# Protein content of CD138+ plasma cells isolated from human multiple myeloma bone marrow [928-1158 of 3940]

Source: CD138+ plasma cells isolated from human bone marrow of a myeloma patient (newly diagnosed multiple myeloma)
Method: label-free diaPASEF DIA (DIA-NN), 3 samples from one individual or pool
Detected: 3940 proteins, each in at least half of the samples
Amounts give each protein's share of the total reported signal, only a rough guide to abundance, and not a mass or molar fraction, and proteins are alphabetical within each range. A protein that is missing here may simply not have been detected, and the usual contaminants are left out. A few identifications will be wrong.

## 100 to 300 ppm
AARS1, Alanine--tRNA ligase, cytoplasmic [P49588]
ACAA1, 3-ketoacyl-CoA thiolase, peroxisomal [P09110]
ACAD9, Complex I assembly factor ACAD9, mitochondrial [Q9H845]
ACAP1, Arf-GAP with coiled-coil, ANK repeat and PH domain-containing protein 1 [Q15027]
ACBD3, Golgi resident protein GCP60 [Q9H3P7]
ACP1, Low molecular weight phosphotyrosine protein phosphatase [P24666]
ACSS1, Acetyl-coenzyme A synthetase 2-like, mitochondrial [Q9NUB1]
ACTG2, Actin, gamma-enteric smooth muscle [P63267]
ACTN4, Alpha-actinin-4 [O43707]
ACTR3, Actin-related protein 3 [P61158]
AIMP2, Aminoacyl tRNA synthase complex-interacting multifunctional protein 2 [Q13155]
ALDH1B1, Aldehyde dehydrogenase X, mitochondrial [P30837]
ALDOC, Fructose-bisphosphate aldolase C [P09972]
ALG5, Dolichyl-phosphate beta-glucosyltransferase [Q9Y673]
AP1B1, AP-1 complex subunit beta-1 [Q10567]
AP3D1, AP-3 complex subunit delta-1 [O14617]
APEH, Acylamino-acid-releasing enzyme [P13798]
API5, Apoptosis inhibitor 5 [Q9BZZ5]
ARF3, ADP-ribosylation factor 3 [P61204]
ARGLU1, Arginine and glutamate-rich protein 1 [Q9NWB6]
ARMC1, Armadillo repeat-containing protein 1 [Q9NVT9]
ARPC5L, Actin-related protein 2/3 complex subunit 5-like protein [Q9BPX5]
ARSA, Arylsulfatase A [P15289]
ASAH1, Acid ceramidase [Q13510]
ATL3, Atlastin-3 [Q6DD88]
ATP1A1, Sodium/potassium-transporting ATPase subunit alpha-1 [P05023]
BAG6, Large proline-rich protein BAG6 [P46379]
BAX, Apoptosis regulator BAX [Q07812]
BCAT2, Branched-chain-amino-acid aminotransferase, mitochondrial [O15382]
BCKDHB, 2-oxoisovalerate dehydrogenase subunit beta, mitochondrial [P21953]
BCLAF1, Bcl-2-associated transcription factor 1 [Q9NYF8]
BLMH, Bleomycin hydrolase [Q13867]
BPNT1, 3'(2'),5'-bisphosphate nucleotidase 1 [O95861]
BSG, Basigin [P35613]
BTF3, Transcription factor BTF3 [P20290]
CAPZB, F-actin-capping protein subunit beta [P47756]
CARS1, Cysteine--tRNA ligase, cytoplasmic [P49589]
CDC37, Hsp90 co-chaperone Cdc37 [Q16543]
CISD2, CDGSH iron-sulfur domain-containing protein 2 [Q8N5K1]
CLTA, Clathrin light chain A [P09496]
CMAS, N-acylneuraminate cytidylyltransferase [Q8NFW8]
CNN2, Calponin-2 [Q99439]
CNOT9, CCR4-NOT transcription complex subunit 9 [Q92600]
COQ5, 2-methoxy-6-polyprenyl-1,4-benzoquinol methylase, mitochondrial [Q5HYK3]
COQ9, Ubiquinone biosynthesis protein COQ9, mitochondrial [O75208]
CPNE3, Copine-3 [O75131]
CPSF6, Cleavage and polyadenylation specificity factor subunit 6 [Q16630]
CPT1A, Carnitine O-palmitoyltransferase 1, liver isoform [P50416]
CSK, Tyrosine-protein kinase CSK [P41240]
CSRP1, Cysteine and glycine-rich protein 1 [P21291]
CSTF2, Cleavage stimulation factor subunit 2 [P33240]
CTSS, Cathepsin S [P25774]
CYB5R1, NADH-cytochrome b5 reductase 1 [Q9UHQ9]
CYB5R3, NADH-cytochrome b5 reductase 3 [P00387]
CYBA, Cytochrome b-245 light chain [P13498]
DBNL, Drebrin-like protein [Q9UJU6]
DCTN2, Dynactin subunit 2 [Q13561]
DDB1, DNA damage-binding protein 1 [Q16531]
DDX18, ATP-dependent RNA helicase DDX18 [Q9NVP1]
DDX46, Probable ATP-dependent RNA helicase DDX46 [Q7L014]
DHRS7, Dehydrogenase/reductase SDR family member 7 [Q9Y394]
DHX15, ATP-dependent RNA helicase DHX15 [O43143]
DNAJA1, DnaJ homolog subfamily A member 1 [P31689]
DNAJC3, DnaJ homolog subfamily C member 3 [Q13217]
DNM1L, Dynamin-1-like protein [O00429]
DNM2, Dynamin-2 [P50570]
DTYMK, Thymidylate kinase [P23919]
EFTUD2, 116 kDa U5 small nuclear ribonucleoprotein component [Q15029]
EIF2S2, Eukaryotic translation initiation factor 2 subunit 2 [P20042]
EIF3E, Eukaryotic translation initiation factor 3 subunit E [P60228]
EIF3L, Eukaryotic translation initiation factor 3 subunit L [Q9Y262]
EIF4H, Eukaryotic translation initiation factor 4H [Q15056]
EIF5B, Eukaryotic translation initiation factor 5B [O60841]
ELAVL1, ELAV-like protein 1 [Q15717]
ELOC, Elongin-C [Q15369]
EMD, Emerin [P50402]
FAHD2A, Oxaloacetate tautomerase FAHD2A, mitochondrial [Q96GK7]
FEN1, Flap endonuclease 1 [P39748]
FKBP1A, Peptidyl-prolyl cis-trans isomerase FKBP1A [P62942]
FKBP4, Peptidyl-prolyl cis-trans isomerase FKBP4 [Q02790]
FKBP7, Peptidyl-prolyl cis-trans isomerase FKBP7 [Q9Y680]
FUBP1, Far upstream element-binding protein 1 [Q96AE4]
FUBP3, Far upstream element-binding protein 3 [Q96I24]
FUNDC2, FUN14 domain-containing protein 2 [Q9BWH2]
FUS, RNA-binding protein FUS [P35637]
G3BP2, Ras GTPase-activating protein-binding protein 2 [Q9UN86]
GALK1, Galactokinase [P51570]
GART, Trifunctional purine biosynthetic protein adenosine-3 [P22102]
GGH, Gamma-glutamyl hydrolase [Q92820]
GLOD4, Glyoxalase domain-containing protein 4 [Q9HC38]
GLS, Glutaminase kidney isoform, mitochondrial [O94925]
GMPPB, Mannose-1-phosphate guanylyltransferase catalytic subunit beta [Q9Y5P6]
GOLGA3, Golgin subfamily A member 3 [Q08378]
GOLGB1, Golgin subfamily B member 1 [Q14789]
GOLM2, Protein GOLM2 [Q6P4E1]
GOLPH3, Golgi phosphoprotein 3 [Q9H4A6]
GOSR1, Golgi SNAP receptor complex member 1 [O95249]
GPKOW, G-patch domain and KOW motifs-containing protein [Q92917]
GPX4, Phospholipid hydroperoxide glutathione peroxidase GPX4 [P36969]
GSTZ1, Maleylacetoacetate isomerase [O43708]
GTPBP4, GTP-binding protein 4 [Q9BZE4]
HDHD5, Haloacid dehalogenase-like hydrolase domain-containing 5 [Q9BXW7]
HEBP2, Heme-binding protein 2 [Q9Y5Z4]
HEXB, Beta-hexosaminidase subunit beta [P07686]
HMOX2, Heme oxygenase 2 [P30519]
HNRNPUL2, Heterogeneous nuclear ribonucleoprotein U-like protein 2 [Q1KMD3]
IGSF8, Immunoglobulin superfamily member 8 [Q969P0]
IPO7, Importin-7 [O95373]
JCHAIN, Immunoglobulin J chain [P01591]
LAMTOR1, Ragulator complex protein LAMTOR1 [Q6IAA8]
LSM6, U6 snRNA-associated Sm-like protein LSm6 [P62312]
LTF, Lactotransferrin [P02788]
LYPLAL1, Lysophospholipase-like protein 1 [Q5VWZ2]
MACROD1, ADP-ribose glycohydrolase MACROD1 [Q9BQ69]
MAN1A2, Mannosyl-oligosaccharide 1,2-alpha-mannosidase IB [O60476]
MBNL1, Muscleblind-like protein 1 [Q9NR56]
MCCC2, Methylcrotonoyl-CoA carboxylase beta chain, mitochondrial [Q9HCC0]
MCU, Calcium uniporter protein, mitochondrial [Q8NE86]
MDP1, Magnesium-dependent phosphatase 1 [Q86V88]
ME2, NAD-dependent malic enzyme, mitochondrial [P23368]
MECP2, Methyl-CpG-binding protein 2 [P51608]
MGAT1, Alpha-1,3-mannosyl-glycoprotein 2-beta-N-acetylglucosaminyltransferase [P26572]
MIA3, Transport and Golgi organization protein 1 homolog [Q5JRA6]
MPHOSPH10, U3 small nucleolar ribonucleoprotein protein MPP10 [O00566]
MPST, 3-mercaptopyruvate sulfurtransferase [P25325]
MRPL11, Large ribosomal subunit protein uL11m [Q9Y3B7]
MRPL46, Large ribosomal subunit protein mL46 [Q9H2W6]
MRPL48, Large ribosomal subunit protein mL48 [Q96GC5]
MRPS16, Small ribosomal subunit protein bS16m [Q9Y3D3]
MRPS22, Small ribosomal subunit protein mS22 [P82650]
MRPS23, Small ribosomal subunit protein mS23 [Q9Y3D9]
MRPS31, Small ribosomal subunit protein mS31 [Q92665]
MRPS33, Small ribosomal subunit protein mS33 [Q9Y291]
MRPS34, Small ribosomal subunit protein mS34 [P82930]
MRPS35, Small ribosomal subunit protein mS35 [P82673]
MRPS7, Small ribosomal subunit protein uS7m [Q9Y2R9]
MTA2, Metastasis-associated protein MTA2 [O94776]
MYG1, MYG1 exonuclease [Q9HB07]
NAMPT, Nicotinamide phosphoribosyltransferase [P43490]
NAP1L1, Nucleosome assembly protein 1-like 1 [P55209]
NDRG1, Protein NDRG1 [Q92597]
NDUFA6, NADH dehydrogenase [ubiquinone] 1 alpha subcomplex subunit 6 [P56556]
NDUFA7, NADH dehydrogenase [ubiquinone] 1 alpha subcomplex subunit 7 [O95182]
NDUFAF2, NADH dehydrogenase [ubiquinone] 1 alpha subcomplex assembly factor 2 [Q8N183]
NDUFB7, NADH dehydrogenase [ubiquinone] 1 beta subcomplex subunit 7 [P17568]
NDUFB8, NADH dehydrogenase [ubiquinone] 1 beta subcomplex subunit 8, mitochondrial [O95169]
NIF3L1, NIF3-like protein 1 [Q9GZT8]
NIPSNAP1, Protein NipSnap homolog 1 [Q9BPW8]
NIT2, Omega-amidase NIT2 [Q9NQR4]
NME3, Nucleoside diphosphate kinase 3 [Q13232]
NUP88, Nuclear pore complex protein Nup88 [Q99567]
OTUB1, Ubiquitin thioesterase OTUB1 [Q96FW1]
PCK2, Phosphoenolpyruvate carboxykinase [GTP], mitochondrial [Q16822]
PDAP1, 28 kDa heat- and acid-stable phosphoprotein [Q13442]
PFKL, ATP-dependent 6-phosphofructokinase, liver type [P17858]
PGM1, Phosphoglucomutase-1 [P36871]
PHF5A, PHD finger-like domain-containing protein 5A [Q7RTV0]
PIGO, GPI ethanolamine phosphate transferase 3, catalytic subunit [Q8TEQ8]
PPP5C, Serine/threonine-protein phosphatase 5 [P53041]
PRCP, Lysosomal Pro-X carboxypeptidase [P42785]
PREB, Guanine nucleotide-exchange factor SEC12 [Q9HCU5]
PRKAR2A, cAMP-dependent protein kinase type II-alpha regulatory subunit [P13861]
PSMB10, Proteasome subunit beta type-10 [P40306]
PSMB6, Proteasome subunit beta type-6 [P28072]
PSMC4, 26S proteasome regulatory subunit 6B [P43686]
PSMD1, 26S proteasome non-ATPase regulatory subunit 1 [Q99460]
PTPN1, Tyrosine-protein phosphatase non-receptor type 1 [P18031]
PYM1, Partner of Y14 and mago [Q9BRP8]
QPRT, Nicotinate-nucleotide pyrophosphorylase [carboxylating] [Q15274]
RAB5C, Ras-related protein Rab-5C [P51148]
RAD50, DNA repair protein RAD50 [Q92878]
RBM39, RNA-binding protein 39 [Q14498]
RMDN3, Regulator of microtubule dynamics protein 3 [Q96TC7]
RNASET2, Ribonuclease T2 [O00584]
RPL39, Large ribosomal subunit protein eL39 [P62891]
RUVBL2, RuvB-like 2 [Q9Y230]
S100A8, Protein S100-A8 [P05109]
SACM1L, Phosphatidylinositol-3-phosphatase SAC1 [Q9NTJ5]
SAFB, Scaffold attachment factor B1 [Q15424]
SARNP, SAP domain-containing ribonucleoprotein [P82979]
SCAMP2, Secretory carrier-associated membrane protein 2 [O15127]
SCARB2, Lysosome membrane protein 2 [Q14108]
SCFD1, Sec1 family domain-containing protein 1 [Q8WVM8]
SF1, Splicing factor 1 [Q15637]
SF3A1, Splicing factor 3A subunit 1 [Q15459]
SF3B1, Splicing factor 3B subunit 1 [O75533]
SHMT2, Serine hydroxymethyltransferase, mitochondrial [P34897]
SLC4A1, Band 3 anion transport protein [P02730]
SMC1A, Structural maintenance of chromosomes protein 1A [Q14683]
SMC3, Structural maintenance of chromosomes protein 3 [Q9UQE7]
SNRPB2, U2 small nuclear ribonucleoprotein B'' [P08579]
SPCS3, Signal peptidase complex subunit 3 [P61009]
SRP19, Signal recognition particle 19 kDa protein [P09132]
SRP72, Signal recognition particle subunit SRP72 [O76094]
SRSF9, Serine/arginine-rich splicing factor 9 [Q13242]
SSRP1, FACT complex subunit SSRP1 [Q08945]
ST13, Hsc70-interacting protein [P50502]
STARD5, StAR-related lipid transfer protein 5 [Q9NSY2]
STXBP6, Syntaxin-binding protein 6 [Q8NFX7]
SURF1, Surfeit locus protein 1 [Q15526]
SYNCRIP, Heterogeneous nuclear ribonucleoprotein Q [O60506]
TAP1, Antigen peptide transporter 1 [Q03518]
TARDBP, TAR DNA-binding protein 43 [Q13148]
TARS1, Threonine--tRNA ligase 1, cytoplasmic [P26639]
TCEAL3, Transcription elongation factor A protein-like 3 [Q969E4]
TCOF1, Treacle protein [Q13428]
TES, Testin [Q9UGI8]
TFG, Protein TFG [Q92734]
THUMPD1, THUMP domain-containing protein 1 [Q9NXG2]
THYN1, Thymocyte nuclear protein 1 [Q9P016]
TIAL1, Nucleolysin TIAR [Q01085]
TM9SF2, Transmembrane 9 superfamily member 2 [Q99805]
TMED3, Transmembrane emp24 domain-containing protein 3 [Q9Y3Q3]
TOR1AIP1, Torsin-1A-interacting protein 1 [Q5JTV8]
TRIM25, E3 ubiquitin/ISG15 ligase TRIM25 [Q14258]
TRIM28, Transcription intermediary factor 1-beta [Q13263]
TRNT1, CCA tRNA nucleotidyltransferase 1, mitochondrial [Q96Q11]
TUBB3, Tubulin beta-3 chain [Q13509]
TXNDC17, Thioredoxin domain-containing protein 17 [Q9BRA2]
TYMP, Thymidine phosphorylase [P19971]
UBE2D3, Ubiquitin-conjugating enzyme E2 D3 [P61077]
UBL5, Ubiquitin-like protein 5 [Q9BZL1]
UBTF, Nucleolar transcription factor 1 [P17480]
UGP2, UTP--glucose-1-phosphate uridylyltransferase [Q16851]
UPF1, Regulator of nonsense transcripts 1 [Q92900]
VAMP8, Vesicle-associated membrane protein 8 [Q9BV40]
VAPB, Vesicle-associated membrane protein-associated protein B/C [O95292]
WAS, Actin nucleation-promoting factor WAS [P42768]
WFS1, Wolframin [O76024]
XRCC1, DNA repair protein XRCC1 [P18887]
ZNG1A, Zinc-regulated GTPase metalloprotein activator 1A [Q9BRT8]